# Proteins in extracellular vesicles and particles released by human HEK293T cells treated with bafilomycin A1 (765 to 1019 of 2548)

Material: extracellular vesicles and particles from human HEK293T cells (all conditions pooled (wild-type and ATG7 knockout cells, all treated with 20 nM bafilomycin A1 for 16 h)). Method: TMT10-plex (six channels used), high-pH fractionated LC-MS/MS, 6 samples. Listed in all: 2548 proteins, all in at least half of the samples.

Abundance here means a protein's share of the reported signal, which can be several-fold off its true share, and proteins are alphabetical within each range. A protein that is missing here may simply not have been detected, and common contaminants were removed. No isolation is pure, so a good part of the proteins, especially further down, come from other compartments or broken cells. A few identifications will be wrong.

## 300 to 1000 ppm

| gene name | protein name | usual location |
| --- | --- | --- |
| ABCF1 | ATP-binding cassette sub-family F member 1 | cytoplasm and nucleus |
| ADGRB1 | Adhesion G protein-coupled receptor B1 | cell membrane and cell projection |
| ADGRE5 | Adhesion G protein-coupled receptor E5 | cell membrane and secreted |
| ANO6 | Anoctamin-6 | cell membrane |
| ARF4 | ADP-ribosylation factor 4 | Golgi and membrane |
| ARRDC1 | Arrestin domain-containing protein 1 | cell membrane |
| ATP6V0A2 | V-type proton ATPase 116 kDa subunit a 2 | cell membrane and endosome membrane |
| CDC37 | Hsp90 co-chaperone Cdc37 | cytoplasm |
| CHORDC1 | Cysteine and histidine-rich domain-containing protein 1 |  |
| CKAP5 | Cytoskeleton-associated protein 5 | cytoplasm and cytoskeleton |
| CRABP2 | Cellular retinoic acid-binding protein 2 | cytoplasm and endoplasmic reticulum |
| CSDE1 | Cold shock domain-containing protein E1 | cytoplasm and stress granule |
| DHCR24 | Delta(24)-sterol reductase | endoplasmic reticulum and Golgi |
| FBLN1 | Fibulin-1 | secreted and extracellular space |
| FHL1 | Four and a half LIM domains protein 1 | cytoplasm and nucleus |
| FLT1 | Vascular endothelial growth factor receptor 1 | cell membrane and endosome |
| FTSJ1 | tRNA (cytidine(32)/guanosine(34)-2'-O)-methyltransferase | cytoplasm and nucleus |
| FZD6 | Frizzled-6 | membrane and cell membrane |
| GARS1 | Glycine--tRNA ligase | cytoplasm and cell projection |
| GGH | Gamma-glutamyl hydrolase | secreted and extracellular space |
| GNAI3 | Guanine nucleotide-binding protein G(i) subunit alpha-3 | cytoplasm and cell membrane |
| GSTO1 | Glutathione S-transferase omega-1 | cytoplasm and cytosol |
| HLA-B | HLA class I histocompatibility antigen, B alpha chain | cell membrane and endoplasmic reticulum |
| HNRNPD | Heterogeneous nuclear ribonucleoprotein D0 | nucleus and cytoplasm |
| HSPD1 | 60 kDa heat shock protein, mitochondrial | mitochondrion |
| IGF2BP1 | Insulin-like growth factor 2 mRNA-binding protein 1 | nucleus and cytoplasm |
| LIG3 | DNA ligase 3 | mitochondrion and nucleus |
| LYN | Tyrosine-protein kinase Lyn | cell membrane and nucleus |
| MBTPS1 | Membrane-bound transcription factor site-1 protease | endoplasmic reticulum and Golgi |
| NECTIN2 | Nectin-2 | cell membrane |
| NECTIN3 | Nectin-3 | cell membrane and postsynaptic cell membrane |
| NID2 | Nidogen-2 | secreted and extracellular space |
| NRSN2 | Neurensin-2 | membrane |
| OPTN | Optineurin | cytoplasm and perinuclear region |
| PLAT | Tissue-type plasminogen activator | secreted and extracellular space |
| PRKACA | cAMP-dependent protein kinase catalytic subunit alpha | cytoplasm and cell membrane |
| PRMT1 | Protein arginine N-methyltransferase 1 | nucleus and nucleoplasm |
| PRPF8 | Pre-mRNA-processing-splicing factor 8 | nucleus |
| PSAT1 | Phosphoserine aminotransferase |  |
| RARS1 | Arginine--tRNA ligase, cytoplasmic | cytoplasm and cytosol |
| RELT | Tumor necrosis factor receptor superfamily member 19L | cell membrane and cytoplasm |
| RPS15 | Small ribosomal subunit protein uS19 | cytoplasm |
| RPS20 | Small ribosomal subunit protein uS10 | cytoplasm |
| SARNP | SAP domain-containing ribonucleoprotein | nucleus |
| SDC4 | Syndecan-4 | membrane and secreted |
| SEMA6A | Semaphorin-6A | cell membrane |
| SFPQ | Splicing factor, proline- and glutamine-rich | nucleus and cytoplasm |
| SNRPD2 | Small nuclear ribonucleoprotein Sm D2 | cytoplasm and cytosol |
| SNX12 | Sorting nexin-12 | membrane |
| SRP14 | Signal recognition particle 14 kDa protein | cytoplasm |
| SSRP1 | FACT complex subunit SSRP1 | nucleus and nucleolus |
| STK26 | Serine/threonine-protein kinase 26 | cytoplasm and Golgi |
| TMEM30A | Cell cycle control protein 50A | membrane and cell membrane |
| TMSB10 | Thymosin beta-10 | cytoplasm and cytoskeleton |
| TOM1L1 | TOM1-like protein 1 | Golgi and endosome membrane |
| TPRG1L | Tumor protein p63-regulated gene 1-like protein | cytoplasmic vesicle and secretory vesicle |
| TSPAN14 | Tetraspanin-14 | cell membrane |
| UBTD1/UBTD2 | Ubiquitin domain-containing protein 1 |  |
| YWHAB | 14-3-3 protein beta/alpha | cytoplasm and melanosome |

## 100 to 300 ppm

| gene name | description | usual location |
| --- | --- | --- |
| ADAM17 | Disintegrin and metalloproteinase domain-containing protein 17 | cell membrane |
| AHSA1 | Activator of 90 kDa heat shock protein ATPase homolog 1 | cytoplasm and cytosol |
| AKR1B1 | Aldo-keto reductase family 1 member B1 | cytoplasm |
| ANKFY1 | Rabankyrin-5 | cytoplasm and endosome membrane |
| ANXA4 | Annexin A4 | zymogen granule membrane |
| APRT | Adenine phosphoribosyltransferase | cytoplasm |
| ARHGDIA | Rho GDP-dissociation inhibitor 1 | cytoplasm |
| ASNS | Asparagine synthetase [glutamine-hydrolyzing] |  |
| ATP6V1E1/ATP6V1E2 | V-type proton ATPase subunit E 1 | apical cell membrane and cytoplasmic vesicle |
| ATP9A | Probable phospholipid-transporting ATPase IIA | early endosome membrane and recycling endosome membrane |
| B4GALT5 | Beta-1,4-galactosyltransferase 5 | Golgi |
| B4GALT7 | Beta-1,4-galactosyltransferase 7 | Golgi |
| BAG5 | BAG family molecular chaperone regulator 5 |  |
| BRIX1 | Ribosome biogenesis protein BRX1 homolog | nucleus and nucleolus |
| BTN2A1 | Butyrophilin subfamily 2 member A1 | membrane |
| C1GALT1C1 | C1GALT1-specific chaperone 1 | membrane |
| CACYBP | Calcyclin-binding protein | nucleus and cytoplasm |
| CAND1 | Cullin-associated NEDD8-dissociated protein 1 | cytoplasm and nucleus |
| CAPZA1 | F-actin-capping protein subunit alpha-1 | cytoplasm and cytoskeleton |
| CCN1 | CCN family member 1 | secreted |
| CDIP1 | Cell death-inducing p53-target protein 1 | late endosome membrane and lysosome |
| CDK4 | Cyclin-dependent kinase 4 | cytoplasm and nucleus |
| CEMIP2 | Cell surface hyaluronidase CEMIP2 | cell membrane |
| CEP131 | Centrosomal protein of 131 kDa | cytoplasm and cytoskeleton |
| CHMP5 | Charged multivesicular body protein 5 | cytoplasm and cytosol |
| CHPF2 | Chondroitin sulfate glucuronyltransferase | Golgi |
| CHST11 | Carbohydrate sulfotransferase 11 | Golgi |
| CILP2 | Cartilage intermediate layer protein 2 | secreted and extracellular space |
| CLIC1 | Chloride intracellular channel protein 1 | nucleus and cytoplasm |
| CLIC4 | Chloride intracellular channel protein 4 | cytoplasm and cytoskeleton |
| CLTA | Clathrin light chain A | cytoplasmic vesicle membrane and membrane |
| CLTB | Clathrin light chain B | cytoplasmic vesicle membrane and membrane |
| CNNM2 | Metal transporter CNNM2 | cell membrane |
| CNTN1 | Contactin-1 | cell membrane |
| COMT | Catechol O-methyltransferase | cytoplasm and cell membrane |
| CRIM1 | Cysteine-rich motor neuron 1 protein | secreted and cell membrane |
| CRKL | Crk-like protein |  |
| CSNK1E | Casein kinase I isoform epsilon | cytoplasm and nucleus |
| CTNNB1 | Catenin beta-1 | cytoplasm and nucleus |
| CUL4B | Cullin-4B | cytoplasm and nucleus |
| CYFIP1/CYFIP2 | Cytoplasmic FMR1-interacting protein 1 | cytoplasm and perinuclear region |
| DAGLB | Diacylglycerol lipase-beta | cell membrane |
| DARS1 | Aspartate--tRNA ligase, cytoplasmic | cytoplasm and cytosol |
| DDX1 | ATP-dependent RNA helicase DDX1 | nucleus and cytoplasm |
| DDX19A/DDX19B | ATP-dependent RNA helicase DDX19A | cytoplasm and nucleus |
| DTYMK | Thymidylate kinase |  |
| EGFL7 | Epidermal growth factor-like protein 7 | secreted and extracellular space |
| EHD1 | EH domain-containing protein 1 | recycling endosome membrane and early endosome membrane |
| EIF2S3/EIF2S3B | Eukaryotic translation initiation factor 2 subunit 3 | cytoplasm and cytosol |
| EIF4G2 | Eukaryotic translation initiation factor 4 gamma 2 |  |
| EIF4H | Eukaryotic translation initiation factor 4H | cytoplasm and perinuclear region |
| ELMOD1 | ELMO domain-containing protein 1 |  |
| ENAH | Protein enabled homolog | cytoplasm and cytoskeleton |
| ENPP1 | Ectonucleotide pyrophosphatase/phosphodiesterase family member 1 | cell membrane and basolateral cell membrane |
| FKBP1A | Peptidyl-prolyl cis-trans isomerase FKBP1A | cytoplasm and cytosol |
| FLVCR1 | Choline/ethanolamine transporter FLVCR1 | cell membrane and mitochondrion |
| FSCN1 | Fascin | cytoplasm and cytosol |
| FUNDC2 | FUN14 domain-containing protein 2 | mitochondrion and nucleus |
| FUT8 | Alpha-(1,6)-fucosyltransferase | Golgi |
| FZD7 | Frizzled-7 | cell membrane and endosome membrane |
| GART | Trifunctional purine biosynthetic protein adenosine-3 |  |
| GLRX3 | Glutaredoxin-3 | cytoplasm and cytosol |
| GNA11 | Guanine nucleotide-binding protein subunit alpha-11 | cell membrane and cytoplasm |
| GNAI1 | Guanine nucleotide-binding protein G(i) subunit alpha-1 | nucleus and cytoplasm |
| GNB2 | Guanine nucleotide-binding protein G(I)/G(S)/G(T) subunit beta-2 | cytoplasm and perinuclear region |
| GNG5 | Guanine nucleotide-binding protein G(I)/G(S)/G(O) subunit gamma-5 | cell membrane |
| GPC6 | Glypican-6 | cell membrane and secreted |
| GPM6A | Neuronal membrane glycoprotein M6-a | cell membrane and cell projection |
| GPR107 | Protein GPR107 | cell membrane and Golgi |
| GRN | Progranulin | secreted and lysosome |
| GTPBP4 | GTP-binding protein 4 | nucleus and nucleolus |
| H1-0 | Histone H1.0 | nucleus and chromosome |
| H2AZ2/H2AZ1 | Histone H2A.V | nucleus and chromosome |
| H3-3A | Histone H3.3 | nucleus and chromosome |
| HAS2 | Hyaluronan synthase 2 | cell membrane and endoplasmic reticulum |
| HEG1 | Protein HEG homolog 1 | cell membrane and cell junction |
| HLA-DPB1 | HLA class II histocompatibility antigen, DP beta 1 chain | cell membrane and endoplasmic reticulum |
| HMGA1 | High mobility group protein HMG-I/HMG-Y | nucleus and chromosome |
| HP1BP3 | Heterochromatin protein 1-binding protein 3 | nucleus and chromosome |
| HS3ST3B1/HS3ST3A1 | Heparan sulfate glucosamine 3-O-sulfotransferase 3B1 | Golgi |
| HSPA4 | Heat shock 70 kDa protein 4 | cytoplasm |
| HYOU1 | Hypoxia up-regulated protein 1 | endoplasmic reticulum |
| IL13RA2 | Interleukin-13 receptor subunit alpha-2 | cell membrane |
| IMPDH2 | Inosine-5'-monophosphate dehydrogenase 2 | cytoplasm and nucleus |
| ITGB3 | Integrin beta-3 | cell membrane and cell projection |
| JTB | Protein JTB | membrane and mitochondrion |
| KEAP1 | Kelch-like ECH-associated protein 1 | cytoplasm and nucleus |
| KIF5B | Kinesin-1 heavy chain | cytoplasm and cytoskeleton |
| LAMA4 | Laminin subunit alpha-4 | secreted and extracellular space |
| LRP2 | Low-density lipoprotein receptor-related protein 2 | apical cell membrane and endosome lumen |
| LRRC8C | Volume-regulated anion channel subunit LRRC8C | cell membrane and endoplasmic reticulum |
| LUC7L2 | Putative RNA-binding protein Luc7-like 2 | nucleus and nucleoplasm |
| MARK2 | Serine/threonine-protein kinase MARK2 | cell membrane and cytoplasm |
| MAT2A | S-adenosylmethionine synthase isoform type-2 |  |
| MATR3 | Matrin-3 | nucleus |
| MCAM | Cell surface glycoprotein MUC18 | membrane |
| MERTK | Tyrosine-protein kinase Mer | cell membrane |
| MIB1 | E3 ubiquitin-protein ligase MIB1 | cytoplasm and cytoskeleton |
| MIEF1 | Mitochondrial dynamics protein MIEF1 | mitochondrion |
| MYL6 | Myosin light polypeptide 6 |  |
| MYORG | Myogenesis-regulating glycosidase | nucleus and endoplasmic reticulum |
| NAPG | Gamma-soluble NSF attachment protein | membrane and Golgi |
| NKD2 | Protein naked cuticle homolog 2 | cell membrane and cytoplasm |
| NRAS | GTPase NRas | cell membrane and Golgi |
| NRP1 | Neuropilin-1 | secreted and mitochondrion |
| OLA1 | Obg-like ATPase 1 | cytoplasm and nucleus |
| PABPC1 | Polyadenylate-binding protein 1 | cytoplasm and stress granule |
| PACSIN3 | Protein kinase C and casein kinase substrate in neurons protein 3 | cytoplasm and cell membrane |
| PAK2 | Serine/threonine-protein kinase PAK 2 | cytoplasm and nucleus |
| PAQR3 | Progestin and adipoQ receptor family member 3 | Golgi |
| PCDH10 | Protocadherin-10 | cell membrane |
| PCDH17 | Protocadherin-17 | cell membrane |
| PDIA6 | Protein disulfide-isomerase A6 | endoplasmic reticulum and cell membrane |
| PFKP | ATP-dependent 6-phosphofructokinase, platelet type | cytoplasm |
| PIBF1 | Progesterone-induced-blocking factor 1 | cytoplasm and cytoskeleton |
| PLEKHB2 | Pleckstrin homology domain-containing family B member 2 | recycling endosome membrane |
| PLK1 | Serine/threonine-protein kinase PLK1 | nucleus and chromosome |
| PLTP | Phospholipid transfer protein | secreted and nucleus |
| PMAIP1 | Phorbol-12-myristate-13-acetate-induced protein 1 | mitochondrion |
| PODXL | Podocalyxin | apical cell membrane and cell projection |
| POR | NADPH--cytochrome P450 reductase | endoplasmic reticulum |
| PPP2CB | Serine/threonine-protein phosphatase 2A catalytic subunit beta isoform | cytoplasm and nucleus |
| PRKAR1B | cAMP-dependent protein kinase type I-beta regulatory subunit | cell membrane |
| PRPS1 | Ribose-phosphate pyrophosphokinase 1 |  |
| PSMA1 | Proteasome subunit alpha type-1 | cytoplasm and nucleus |
| PSMA3 | Proteasome subunit alpha type-3 | cytoplasm and nucleus |
| PSMB7 | Proteasome subunit beta type-7 | cytoplasm and nucleus |
| PSMC1 | 26S proteasome regulatory subunit 4 | cytoplasm and nucleus |
| PSMC4 | 26S proteasome regulatory subunit 6B | cytoplasm and nucleus |
| PSMD1 | 26S proteasome non-ATPase regulatory subunit 1 |  |
| PSMD11 | 26S proteasome non-ATPase regulatory subunit 11 | nucleus and cytoplasm |
| PSMD13 | 26S proteasome non-ATPase regulatory subunit 13 |  |
| PTGES3 | Prostaglandin E synthase 3 | cytoplasm |
| PTPRA | Receptor-type tyrosine-protein phosphatase alpha | cell membrane and cell junction |
| PTRH2 | Peptidyl-tRNA hydrolase 2, mitochondrial | mitochondrion |
| PUF60 | Poly(U)-binding-splicing factor PUF60 | nucleus |
| PXYLP1 | 2-phosphoxylose phosphatase 1 | Golgi |
| RAB3GAP2 | Rab3 GTPase-activating protein non-catalytic subunit | cytoplasm and endoplasmic reticulum |
| RAB5A | Ras-related protein Rab-5A | cell membrane and early endosome membrane |
| RABAC1 | Prenylated Rab acceptor protein 1 | cell membrane and cytoplasm |
| RBBP7 | Histone-binding protein RBBP7 | nucleus |
| ROR1 | Inactive tyrosine-protein kinase transmembrane receptor ROR1 | membrane and cell projection |
| RPL31 | Large ribosomal subunit protein eL31 | cytoplasm |
| RPL36AL | Ribosomal protein eL42-like | cytoplasm |
| RPL38 | Large ribosomal subunit protein eL38 | cytoplasm |
| RPS27 | Small ribosomal subunit protein eS27 | cytoplasm and nucleus |
| RPS28 | Small ribosomal subunit protein eS28 | cytoplasm and cytosol |
| SAR1A/SAR1B | Small COPII coat GTPase SAR1A | endoplasmic reticulum and Golgi |
| SDF4 | 45 kDa calcium-binding protein | Golgi and cytoplasm |
| SEC62 | Translocation protein SEC62 | endoplasmic reticulum |
| SEMA4C | Semaphorin-4C | postsynaptic density membrane and cytoplasmic vesicle |
| SIRPA | Tyrosine-protein phosphatase non-receptor type substrate 1 | membrane |
| SLC16A10 | Monocarboxylate transporter 10 | cell membrane and basolateral cell membrane |
| SLC16A9 | Monocarboxylate transporter 9 | cell membrane |
| SLC25A5 | ADP/ATP translocase 2 | mitochondrion and membrane |
| SLC26A11 | Sodium-independent sulfate anion transporter | cell membrane and lysosome |
| SLC26A2 | Sulfate transporter | cell membrane and apical cell membrane |
| SLC39A6 | Zinc transporter ZIP6 | cell membrane and cell projection |
| SLC43A1 | Large neutral amino acids transporter small subunit 3 | cell membrane and apical cell membrane |
| SLC9A1 | Sodium/hydrogen exchanger 1 | cell membrane and basolateral cell membrane |
| SNX17 | Sorting nexin-17 | cytoplasm and early endosome |
| SNX6 | Sorting nexin-6 | early endosome and early endosome membrane |
| SPRY2 | Protein sprouty homolog 2 | cytoplasm and cytoskeleton |
| SRPK1 | SRSF protein kinase 1 | cytoplasm and nucleus |
| SSBP1 | Single-stranded DNA-binding protein, mitochondrial | mitochondrion |
| STX10 | Syntaxin-10 | Golgi |
| SUB1 | Activated RNA polymerase II transcriptional coactivator p15 | nucleus |
| TIMP3 | Metalloproteinase inhibitor 3 | secreted and extracellular space |
| TM7SF3 | Transmembrane 7 superfamily member 3 | cell membrane |
| TMED1 | Transmembrane emp24 domain-containing protein 1 | cell membrane and endoplasmic reticulum |
| TMEM63B | Mechanosensitive cation channel TMEM63B | cell membrane and endoplasmic reticulum |
| TNFSF9 | Tumor necrosis factor ligand superfamily member 9 | membrane |
| TNIK | TRAF2 and NCK-interacting protein kinase | nucleus and cytoplasm |
| TNPO1 | Transportin-1 | cytoplasm and nucleus |
| TPP2 | Tripeptidyl-peptidase 2 | cytoplasm and nucleus |
| TPT1 | Translationally-controlled tumor protein | cytoplasm |
| TTYH2 | Protein tweety homolog 2 | cell membrane |
| TUFM | Elongation factor Tu, mitochondrial | mitochondrion |
| U2AF2 | Splicing factor U2AF 65 kDa subunit | nucleus |
| UBE2L3 | Ubiquitin-conjugating enzyme E2 L3 | nucleus and cytoplasm |
| UBQLN1 | Ubiquilin-1 | cytoplasm and nucleus |
| UNC5C | Netrin receptor UNC5C | cell membrane and cell surface |
| VAPB | Vesicle-associated membrane protein-associated protein B/C | endoplasmic reticulum |
| VAT1 | Synaptic vesicle membrane protein VAT-1 homolog | cytoplasm and mitochondrion |
| VCAN | Versican core protein | secreted and extracellular space |
| VIM | Vimentin | cytoplasm and cytoskeleton |
| VPS26A | Vacuolar protein sorting-associated protein 26A | cytoplasm and endosome membrane |
| VPS28 | Vacuolar protein sorting-associated protein 28 homolog | cell membrane and late endosome membrane |
| VPS37B | Vacuolar protein sorting-associated protein 37B | late endosome membrane |
| WDFY1 | WD repeat and FYVE domain-containing protein 1 | early endosome |
| WDR1 | WD repeat-containing protein 1 | cytoplasm and cytoskeleton |
| YIPF3 | Protein YIPF3 | cell membrane and cytoplasm |
| YIPF4 | Protein YIPF4 | Golgi |
| ZDHHC9 | Palmitoyltransferase ZDHHC9 | endoplasmic reticulum and Golgi |
| ZMPSTE24 | CAAX prenyl protease 1 homolog | endoplasmic reticulum and nucleus |
| ZNRF3 | E3 ubiquitin-protein ligase ZNRF3 | cell membrane |